Polar metabolites detected in daytime plasma of diabetic db/db mice (HILIC, negative mode)

Ten-month-old male db/db mice were fed chow ad libitum, and their plasma was sampled at ZT5 during the light phase. Lacking a working leptin receptor, these mice overeat, become obese and develop type 2 diabetes. Polar metabolites were profiled by untargeted hydrophilic-interaction chromatography with negative-mode mass spectrometry.

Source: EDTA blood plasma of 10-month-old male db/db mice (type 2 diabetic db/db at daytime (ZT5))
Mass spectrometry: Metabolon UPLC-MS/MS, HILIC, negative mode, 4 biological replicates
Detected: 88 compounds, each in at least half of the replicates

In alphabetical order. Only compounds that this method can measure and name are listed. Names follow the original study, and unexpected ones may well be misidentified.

2,3-Dihydroxyisovaleric acid
2-Hydroxybutyric acid or 2-Hydroxyisobutyric acid
2-Hydroxyphenylacetic acid
2-Oxoadipic acid
2-Oxoglutaric acid
3-Hydroxy-3-methylglutaric acid
3-Hydroxyadipic acid
3-Hydroxybutyric acid
3-Hydroxyisobutyric acid
3-Methyl-2-oxobutanoic acid
3-Methylglutaconic acid
3-Methylglutaric acid or 2-Methylglutaric acid
Acetylphosphate
Adipic acid
Alanine
Allantoic acid
Allantoin
alpha-Ketoglutaramate
Arabitol or Xylitol
Arabonic acid or Xylonic acid
Caffeic acid sulfate
Cystine
Dihydroorotic acid
Erythritol
Erythronic acid
Ethylmalonic acid
FA 7:1;DC
Fructose
Fumaric acid
gamma-Glutamylthreonine
Gentisic acid
Gluconic acid
Glucose
Glucuronic acid
Glutaric acid
Glyceric acid
Glycerophosphoglycerol
Glycerophosphoinositol
Glycolic acid
Guanidoacetic acid
Gulonic acid
Hypotaurine
Isocitric lactone
Itaconic acid
Lactic acid
Maleic acid
Malonic acid
Mannitol or Sorbitol
Mannose
Methylmalonic acid
Methylsuccinic acid
myo-Inositol
N-Acetylalanine
N-Acetylaspartic acid
N-Acetylglutamic acid
N-Acetylglutamine
N-Acetylglycine
N-Acetylneuraminic acid
N-Acetylserine
N-Carbamoylaspartic acid
N-Formylanthranilic acid
N-Glycolylneuraminic acid
N2-Acetyllysine
N6-Acetyllysine
Orotic acid
Orotidine
PE 18:0/22:6
PG 18:0/18:1
PI 16:0/18:1
Pimelic acid
Pyruvic acid
Quinic acid
Quinolinic acid
Ribitol
Ribonic acid
Ribose
Ribose 1-phosphate
Ribulonic acid or Xylulonic acid
Ribulose 5-phosphate or Xylulose 5-phosphate
S-Sulfocysteine
Salicylic acid
Sedoheptulose
Sphingosine 1-phosphate
Succinic acid
Sucrose
Threonic acid
Tricarballylic acid
Xylose

The compounds are listed without ranking, so the list shows what was detected and not how much of each is present. Sugars and sugar alcohols (glucose, fructose, mannose, sorbitol or mannitol, arabitol or xylitol) appear together with organic acids, acetylated amino acids and intermediates of pyrimidine synthesis such as orotate and dihydroorotate.